Title: Protein content of untreated white mulberry (Morus alba) cell suspension cultures at 24 hours (rows 1–326 of 1305)

White mulberry cell suspension cultures, derived from young stems, were kept without any elicitor and harvested 24 hours into a time-course experiment. Before protein extraction the lyophilized cells were washed repeatedly with organic solvents to remove pigments and phenolics. Mulberry is known for producing stilbenes such as resveratrol and oxyresveratrol, which the study aimed to understand.

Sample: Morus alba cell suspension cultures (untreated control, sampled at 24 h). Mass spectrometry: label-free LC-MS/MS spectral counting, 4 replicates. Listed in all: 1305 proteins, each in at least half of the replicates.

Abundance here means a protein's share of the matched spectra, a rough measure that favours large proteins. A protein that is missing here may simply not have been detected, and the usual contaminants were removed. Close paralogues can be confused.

* L484_003561 phosphopyruvate hydratase — 0.82%
* L484_026318 Heat shock 70 kDa protein 4 — 0.77%
* L484_025862 ATP synthase subunit beta — 0.75%
* L484_006727 Glyceraldehyde-3-phosphate dehydrogenase — 0.72%
* L484_013807 Fructose-bisphosphate aldolase — 0.69%
* L484_003013 Phosphoglycerate kinase — 0.63%
* A0A6G8IRL7 Catalase — 0.58%
* L484_014800 Heat shock 70 kDa protein, mitochondrial — 0.57%
* L484_025140 S-adenosylmethionine synthase — 0.53%
* L484_002874 Leucine aminopeptidase 3 — 0.52%
* L484_007819 Luminal-binding protein 5 — 0.51%
* L484_022764 2,3-bisphosphoglycerate-independent phosphoglycerate mutase — 0.51%
* L484_016271 Elongation factor 2 — 0.49%
* L484_004713 Chaperone protein — 0.48%
* L484_007494 RuBisCO large subunit-binding protein subunit alpha — 0.48%
* L484_013361 Protein disulfide-isomerase — 0.48%
* L484_002945 RuBisCO large subunit-binding protein subunit beta — 0.47%
* L484_015157 Chaperonin CPN60-2 — 0.47%
* L484_020213 Heat shock cognate protein 80 — 0.45%
* APX L-ascorbate peroxidase — 0.45%
* L484_007784 UTP--glucose-1-phosphate uridylyltransferase — 0.44%
* L484_014994 aldehyde dehydrogenase (NAD(+)) — 0.44%
* L484_021009 mitochondrial processing peptidase — 0.43%
* L484_002330 Stromal 70 kDa heat shock-related protein — 0.41%
* L484_003616 fructokinase — 0.41%
* L484_024355 Cell division cycle protein 48-like protein — 0.4%
* atp1 ATP synthase subunit alpha — 0.38%
* L484_026837 Serine hydroxymethyltransferase — 0.38%
* E5FR85 Actin — 0.37%
* L484_014455 Aspartate aminotransferase — 0.36%
* CHS3 Chalcone synthase 3 — 0.36%
* L484_001634 Nucleoside diphosphate kinase — 0.35%
* L484_025018 Elongation factor Tu — 0.35%
* DXR 1-deoxy-D-xylulose-5-phosphate reductoisomerase — 0.35%
* L484_027470 D-3-phosphoglycerate dehydrogenase — 0.33%
* L484_002180 argininosuccinate synthase — 0.33%
* L484_022319 NADP-dependent oxidoreductase domain-containing protein — 0.33%
* L484_013051 Adenosine kinase — 0.33%
* L484_010743 Triosephosphate isomerase, cytosolic — 0.33%
* L484_022108 Annexin — 0.33%
* L484_010076 Glutathione reductase — 0.32%
* L484_013808 Fructose-bisphosphate aldolase — 0.32%
* L484_009365 5-methyltetrahydropteroyltriglutamate--homocysteine S-methyltransferase — 0.32%
* L484_006184 Cysteine synthase — 0.32%
* L484_006060 V-type proton ATPase subunit — 0.32%
* L484_018688 Malate dehydrogenase — 0.32%
* L484_018564 NmrA-like domain-containing protein — 0.32%
* L484_010535 Prohibitin — 0.31%
* L484_015952 Malate dehydrogenase — 0.3%
* L484_013778 monodehydroascorbate reductase (NADH) — 0.3%
* L484_008661 14-3-3 protein 4 — 0.3%
* L484_020498 Quinone oxidoreductase-like protein — 0.3%
* L484_008067 Aspartic proteinase — 0.29%
* L484_023628 Tubulin beta chain — 0.29%
* L484_020497 Quinone oxidoreductase-like protein — 0.28%
* L484_005497 Elongation factor 1-delta — 0.28%
* L484_021433 Malate dehydrogenase — 0.28%
* L484_023933 Glyceraldehyde-3-phosphate dehydrogenase — 0.28%
* L484_006026 SHSP domain-containing protein — 0.27%
* L484_009634 Proteasome subunit alpha type — 0.27%
* L484_025843 Fructose-bisphosphate aldolase — 0.27%
* L484_027852 Pyruvate dehydrogenase E1 component subunit alpha — 0.27%
* L484_018812 26S protease regulatory subunit 6B-like protein — 0.26%
* L484_006217 Importin subunit alpha — 0.26%
* L484_008304 Patellin-3 — 0.26%
* L484_001993 Aconitate hydratase — 0.26%
* L484_007366 UDP-arabinopyranose mutase — 0.26%
* L484_022530 Elongation factor 1-beta 1 — 0.26%
* L484_003011 Phosphoglycerate kinase — 0.26%
* L484_013768 Ankyrin repeat domain-containing protein 2 — 0.26%
* L484_017921 acetyl-CoA C-acyltransferase — 0.26%
* L484_008219 Biotin carboxylase — 0.26%
* L484_015161 26S proteasome regulatory subunit 4-B-like protein — 0.26%
* L484_007809 Isocitrate dehydrogenase — 0.25%
* L484_001516 Mitochondrial outer membrane protein porin of 34 kDa — 0.25%
* L484_026150 Dihydrolipoyl dehydrogenase — 0.25%
* L484_013212 Eukaryotic translation initiation factor 5A — 0.24%
* L484_021090 Mitochondrial outer membrane protein porin of 36 kDa — 0.24%
* L484_026578 Phosphoserine aminotransferase — 0.24%
* L484_023651 UspA domain-containing protein — 0.24%
* L484_003800 V-type proton ATPase catalytic subunit A — 0.24%
* L484_024951 Triosephosphate isomerase — 0.24%
* L484_011993 phosphoglucomutase (alpha-D-glucose-1,6-bisphosphate-dependent) — 0.24%
* L484_006912 Glyceraldehyde-3-phosphate dehydrogenase — 0.23%
* L484_004111 Calreticulin — 0.23%
* L484_012024 ERBB-3 BINDING PROTEIN 1 — 0.23%
* L484_017655 Prohibitin — 0.23%
* L484_004312 phosphopyruvate hydratase — 0.22%
* L484_027495 Polyadenylate-binding protein — 0.22%
* STS10 Stilbene synthase 10 — 0.22%
* L484_019523 Far upstream element-binding protein 2 — 0.22%
* A0A192GQJ1 RACK1-like protein — 0.22%
* L484_025529 phosphoenolpyruvate carboxykinase (ATP) — 0.22%
* L484_012896 Pectinesterase — 0.22%
* L484_026840 Adenosylhomocysteinase — 0.22%
* L484_009331 Uncharacterized protein — 0.22%
* L484_001936 Glutaredoxin-dependent peroxiredoxin — 0.21%
* L484_021898 Thioredoxin H-type 1 — 0.21%
* L484_001099 Acetolactate synthase — 0.21%
* L484_022525 Calmodulin-related protein — 0.21%
* L484_007482 fumarate hydratase — 0.21%
* AACT1 Acetyl-CoA acetyltransferase 1 — 0.21%
* L484_002960 Glutathione S-transferase — 0.21%
* L484_024588 Putative aldo-keto reductase 1 — 0.21%
* L484_017833 Polyadenylate-binding protein RBP45 — 0.2%
* L484_012090 6-phosphogluconate dehydrogenase, decarboxylating — 0.2%
* L484_011938 dihydrolipoyllysine-residue succinyltransferase — 0.2%
* L484_018658 Epidermis-specific secreted glycoprotein EP1 — 0.2%
* L484_009397 Mitochondrial outer membrane protein porin 2 — 0.2%
* L484_019004 Heat shock protein STI — 0.2%
* a-MPP Complex III subunit II — 0.2%
* L484_003849 60S ribosomal protein L4 — 0.2%
* L484_024555 Poly(RC)-binding protein 1 — 0.2%
* L484_014299 Putative 12-oxophytodienoate reductase 11 — 0.2%
* L484_008166 Proteasome subunit alpha type-6 — 0.2%
* L484_019247 Inosine-5'-monophosphate dehydrogenase — 0.2%
* L484_021750 NADP-dependent oxidoreductase domain-containing protein — 0.2%
* L484_022685 CBS domain-containing protein CBSX3 — 0.2%
* L484_005194 Chaperone protein ClpC — 0.2%
* L484_015396 Cell division protein FtsZ-2-2-like protein — 0.2%
* L484_003377 26S proteasome non-ATPase regulatory subunit 14 — 0.19%
* L484_005931 Succinate--CoA ligase — 0.19%
* L484_000672 60S ribosomal protein L9 — 0.19%
* L484_020339 Late embryogenesis abundant protein Lea14-A — 0.19%
* L484_019878 Proteasome subunit beta — 0.19%
* L484_024735 Proteasome subunit alpha type — 0.19%
* L484_020511 26S proteasome non-ATPase regulatory subunit 11 — 0.19%
* L484_004610 Eukaryotic translation initiation factor 3 subunit I — 0.19%
* L484_009076 glutathione transferase — 0.19%
* CAD1 Cinnamyl alcohol dehydrogenase — 0.19%
* L484_008644 Ubiquitin receptor RAD23 — 0.19%
* L484_009458 Hsp70-binding protein 1 — 0.19%
* A0A9E8MGS8 MaUSP1-like protein — 0.19%
* L484_025637 26S protease regulatory subunit 8-A-like protein — 0.19%
* L484_004086 20 kDa chaperonin, chloroplastic — 0.18%
* A0A6C0TJ96 DA protein — 0.18%
* L484_001270 SHSP domain-containing protein — 0.18%
* L484_015849 VOC domain-containing protein — 0.18%
* L484_018949 31 kDa ribonucleoprotein — 0.18%
* L484_004803 Acetohydroxy-acid reductoisomerase — 0.18%
* L484_008686 Lysosomal alpha-mannosidase — 0.18%
* L484_023749 DNA damage-inducible protein 1 — 0.18%
* L484_014190 Aminomethyltransferase — 0.18%
* L484_022005 Peptidyl-prolyl cis-trans isomerase — 0.18%
* L484_009039 Putative Xaa-Pro aminopeptidase P — 0.18%
* L484_018412 Enoyl-[acyl-carrier-protein] reductase — 0.18%
* L484_000857 26S protease regulatory subunit 6A-A-like protein — 0.18%
* V5XWU1 glucan endo-1,3-beta-D-glucosidase — 0.18%
* L484_026391 60S acidic ribosomal protein P0 — 0.17%
* L484_009075 glutathione transferase — 0.17%
* L484_018049 Lactoylglutathione lyase — 0.17%
* CHI3 Chalcone-flavonone isomerase family protein — 0.17%
* L484_007755 Tubulin alpha chain — 0.17%
* L484_003520 Alcohol dehydrogenase — 0.17%
* L484_002489 Nascent polypeptide-associated complex subunit alpha-like protein — 0.17%
* L484_000876 26S protease regulatory subunit S10B-B-like protein — 0.17%
* L484_011611 Stress up-regulated Nod 19 protein — 0.17%
* L484_008915 inorganic diphosphatase — 0.17%
* L484_001983 phosphopyruvate hydratase — 0.17%
* L484_020994 Chaperone protein — 0.17%
* L484_013099 CCT-beta — 0.17%
* L484_013551 Protein groES — 0.17%
* L484_004811 E2 ubiquitin-conjugating enzyme — 0.17%
* L484_015139 4-hydroxy-4-methyl-2-oxoglutarate aldolase — 0.17%
* L484_004957 Glutamine synthetase — 0.17%
* L484_020407 T-complex protein 1 subunit gamma — 0.17%
* L484_012453 Mitochondrial pyruvate carrier — 0.17%
* L484_024026 Hyaluronan/mRNA-binding protein domain-containing protein — 0.16%
* L484_026664 26S proteasome non-ATPase regulatory subunit 4 homolog — 0.16%
* L484_027308 RNA helicase — 0.16%
* L484_020019 Heat shock protein 90 — 0.16%
* L484_001906 protein disulfide-isomerase — 0.16%
* L484_007994 RNA-binding protein Nova-1 — 0.16%
* L484_007268 Aspartate aminotransferase — 0.16%
* PFP-BETA Pyrophosphate--fructose 6-phosphate 1-phosphotransferase subunit beta — 0.16%
* L484_025582 transketolase — 0.16%
* L484_021269 NAD(P)-binding domain-containing protein — 0.16%
* L484_005522 aspartate-semialdehyde dehydrogenase — 0.16%
* L484_007658 Protein disulfide-isomerase — 0.16%
* L484_002684 Aspartyl aminopeptidase — 0.16%
* L484_007054 Thioredoxin reductase 2 — 0.16%
* L484_001701 Uncharacterized protein — 0.15%
* L484_017980 26S protease regulatory subunit 7 — 0.15%
* L484_017475 Peptidyl-prolyl cis-trans isomerase — 0.15%
* L484_008682 alpha-mannosidase — 0.15%
* L484_013506 40S ribosomal protein S12 — 0.15%
* L484_026660 Proteasome subunit alpha type — 0.15%
* L484_004996 NAD(P)H dehydrogenase (quinone) — 0.15%
* L484_017847 Uncharacterized protein — 0.15%
* L484_005714 glutathione transferase — 0.15%
* L484_009083 Bifunctional protein FolD — 0.15%
* L484_012437 40S ribosomal protein S5 — 0.15%
* L484_013650 Chaperone protein — 0.15%
* L484_012638 dynamin GTPase — 0.15%
* L484_002334 mannitol dehydrogenase — 0.15%
* L484_026826 Succinate dehydrogenase [ubiquinone] flavoprotein subunit, mitochondrial — 0.15%
* L484_015821 peptidylprolyl isomerase — 0.15%
* L484_002936 NAD(P)H dehydrogenase (quinone) — 0.15%
* L484_001961 Peroxidase — 0.14%
* L484_012522 ATP synthase subunit O — 0.14%
* L484_022003 pyridoxal 5'-phosphate synthase (glutamine hydrolyzing) — 0.14%
* L484_017758 Protein vip1 — 0.14%
* L484_024003 Cysteine proteinase inhibitor — 0.14%
* L484_028061 Polygalacturonase inhibitor — 0.14%
* L484_006187 Pre-mRNA-splicing factor SF2 — 0.14%
* L484_018853 Ubiquitin-conjugating enzyme E2 variant 1C — 0.14%
* L484_014029 Cell division protein FtsZ-1-like protein — 0.14%
* L484_002680 adenylate kinase — 0.14%
* L484_000044 UspA domain-containing protein — 0.14%
* L484_028058 Polygalacturonase inhibitor — 0.14%
* L484_003021 Sulfurtransferase — 0.14%
* L484_012086 V-type proton ATPase subunit E — 0.14%
* L484_019329 dihydropyrimidine dehydrogenase (NADP(+)) — 0.14%
* L484_006581 Ubiquilin-1 — 0.14%
* L484_009258 3-hydroxybutyryl-CoA dehydratase — 0.14%
* L484_012131 Polyphenol oxidase — 0.14%
* L484_024576 Mediator of RNA polymerase II transcription subunit 14 — 0.14%
* L484_006591 Isocitrate dehydrogenase — 0.14%
* L484_005844 NADH-cytochrome b5 reductase — 0.14%
* L484_007590 Ran-binding protein 1-b-like protein — 0.14%
* L484_017207 Proteasome subunit alpha type — 0.14%
* L484_021088 2-oxoadipate dioxygenase/decarboxylase — 0.14%
* L484_026755 Gamma carbonic anhydrase 1 — 0.14%
* L484_012030 pyruvate decarboxylase — 0.14%
* L484_021067 Glycine-rich protein — 0.14%
* L484_014126 ATP synthase subunit d, mitochondrial — 0.14%
* L484_003583 Small ribosomal subunit protein uS2 — 0.14%
* L484_005944 DAZ-associated protein 1 — 0.14%
* L484_026375 Putative 26S proteasome non-ATPase regulatory subunit 7 — 0.13%
* L484_016363 Ureidoglycolate hydrolase — 0.13%
* L484_025426 Glutathione S-transferase — 0.13%
* L484_007729 dihydrolipoyl dehydrogenase — 0.13%
* L484_006908 3-oxoacyl-[acyl-carrier-protein] reductase — 0.13%
* L484_022390 DNA/RNA-binding protein Alba-like domain-containing protein — 0.13%
* STS4 Stilbene synthase 4 — 0.13%
* L484_016089 Malate dehydrogenase — 0.13%
* L484_027635 T-complex protein 1 subunit epsilon — 0.13%
* L484_004697 U2 small nuclear ribonucleoprotein A — 0.13%
* L484_001109 Glutamine synthetase — 0.13%
* L484_015229 Eukaryotic translation initiation factor 5A — 0.13%
* g3pdh glyceraldehyde-3-phosphate dehydrogenase (phosphorylating) — 0.13%
* L484_003374 Succinate dehydrogenase subunit 5 — 0.13%
* L484_023512 Translationally-controlled tumor protein homolog — 0.13%
* L484_017496 Pyruvate dehydrogenase E1 component subunit beta — 0.13%
* L484_013363 L-ascorbate peroxidase — 0.13%
* L484_010045 Dienelactone hydrolase domain-containing protein — 0.13%
* L484_017928 dihydroxy-acid dehydratase — 0.13%
* L484_018842 thioredoxin-dependent peroxiredoxin — 0.13%
* L484_025645 GTP-binding nuclear protein — 0.13%
* L484_003208 DUF642 domain-containing protein — 0.13%
* L484_006034 SHSP domain-containing protein — 0.12%
* L484_008822 glutamate-1-semialdehyde 2,1-aminomutase — 0.12%
* L484_017799 Tryptophan synthase — 0.12%
* L484_021782 T-complex protein 1 subunit alpha — 0.12%
* L484_021880 Endoplasmin homolog — 0.12%
* L484_026532 6-phosphogluconate dehydrogenase, decarboxylating — 0.12%
* L484_002939 Peptidase M20 dimerisation domain-containing protein — 0.12%
* L484_015820 peptidylprolyl isomerase — 0.12%
* L484_023313 Pyruvate kinase — 0.12%
* L484_024415 Ubiquitin-40S ribosomal protein S27a — 0.12%
* L484_026878 Chaperonin CPN60-2 — 0.12%
* L484_007324 RNA helicase — 0.12%
* L484_009351 beta-glucosidase — 0.12%
* L484_008428 Formate dehydrogenase, mitochondrial — 0.12%
* L484_018656 Epidermis-specific secreted glycoprotein EP1 — 0.12%
* L484_010808 Putative nitronate monooxygenase — 0.12%
* L484_012393 Cysteine synthase — 0.12%
* L484_015275 ADP/ATP translocase — 0.12%
* L484_010420 inorganic diphosphatase — 0.12%
* L484_019552 Sucrose synthase — 0.12%
* L484_026175 Heat shock 70 kDa protein 15 — 0.12%
* L484_015814 Putative quinone-oxidoreductase-like protein — 0.11%
* L484_001657 Probable 6-phosphogluconolactonase — 0.11%
* L484_025550 Serine hydroxymethyltransferase — 0.11%
* L484_006848 Protein SEC13-like protein — 0.11%
* L484_007651 60S ribosomal protein L12 — 0.11%
* L484_001779 Uncharacterized protein — 0.11%
* L484_019950 40S ribosomal protein S7 — 0.11%
* L484_021004 UDP-glucose 6-dehydrogenase — 0.11%
* L484_024220 monodehydroascorbate reductase (NADH) — 0.11%
* L484_011796 ACT domain-containing protein — 0.11%
* L484_027355 40S ribosomal protein S3-3 — 0.11%
* L484_023908 VWFA domain-containing protein — 0.11%
* L484_005188 ATP synthase 24 kDa subunit — 0.11%
* L484_016969 uracil phosphoribosyltransferase — 0.11%
* L484_012108 Clathrin light chain — 0.11%
* L484_008907 diaminopimelate epimerase — 0.11%
* L484_025581 3-phosphoshikimate 1-carboxyvinyltransferase — 0.11%
* L484_005193 Chaperone protein ClpC — 0.11%
* L484_018697 T-complex protein 1 subunit eta — 0.11%
* L484_007110 ATP synthase subunit gamma, mitochondrial — 0.11%
* L484_010016 Protein groES — 0.11%
* L484_024957 Peptidyl-prolyl cis-trans isomerase — 0.11%
* L484_001184 Mitochondrial outer membrane protein porin 4 — 0.11%
* L484_011998 21 kDa protein — 0.11%
* L484_010853 11S seed storage protein — 0.11%
* L484_017699 Proteasome subunit beta — 0.11%
* CHI Chalcone-flavonone isomerase family protein — 0.11%
* L484_016474 SHSP domain-containing protein — 0.1%
* L484_019413 Cysteine proteinase 15A — 0.1%
* L484_018782 ADP-ribosylation factor 2 — 0.1%
* L484_009835 protein disulfide-isomerase — 0.1%
* L484_014152 UBA and UBX domain-containing protein — 0.1%
* L484_007670 glutaminase — 0.1%
* L484_025588 arginase — 0.1%
* L484_007391 Succinyl-CoA ligase — 0.1%
* L484_014667 alpha-D-xyloside xylohydrolase — 0.1%
* L484_026327 Heat shock 70 kDa protein 4 — 0.1%
* L484_014570 Cell division cycle protein 48-like protein — 0.1%
* L484_000338 Uncharacterized protein — 0.1%
* L484_023229 Putative calcium-binding protein CML13 — 0.099%
* L484_006823 CS domain-containing protein — 0.099%
* L484_017907 Probable voltage-gated potassium channel subunit beta — 0.099%
* L484_018673 DJ-1/PfpI domain-containing protein — 0.099%
* L484_024421 Peroxidase — 0.099%
* L484_012448 65-kDa microtubule-associated protein 1 — 0.099%
* L484_001583 Band 7 domain-containing protein — 0.098%
* L484_027504 Caffeoyl-CoA O-methyltransferase — 0.096%
* L484_026617 Aconitate hydratase — 0.096%
* L484_018316 Copper transport protein ATOX1 — 0.096%
* L484_005788 14-3-3-like protein B — 0.096%
* L484_022368 Vacuolar protein sorting-associated protein 4 — 0.096%
* L484_020384 Cysteine synthase — 0.096%
* L484_022958 fructose-bisphosphate aldolase — 0.094%
* L484_016022 SKP1-like protein — 0.094%
* L484_011603 Ribonuclease — 0.094%

The most abundant proteins are glycolytic enzymes such as enolase, GAPDH, aldolase and phosphoglycerate kinase, along with cytosolic, mitochondrial and ER chaperones, which is typical of fast-growing plant cells. Plastid chaperonins and the ascorbate–glutathione antioxidant enzymes are also prominent. Chalcone synthase 3 is readily detected even without elicitation.